## XP_017285582.1 (NADH-ubiquinone oxidoreductase 75 kDa subunit, mitochondrial) in Kryptolebias marmoratus

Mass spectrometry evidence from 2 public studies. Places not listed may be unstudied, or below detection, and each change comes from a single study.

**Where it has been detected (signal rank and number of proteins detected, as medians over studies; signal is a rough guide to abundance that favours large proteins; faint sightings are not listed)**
brain  no. 180 of 810 (1 study)
liver  no. 260 of 800 (1 study)
forebrain  no. 520 of 1200 (1 study)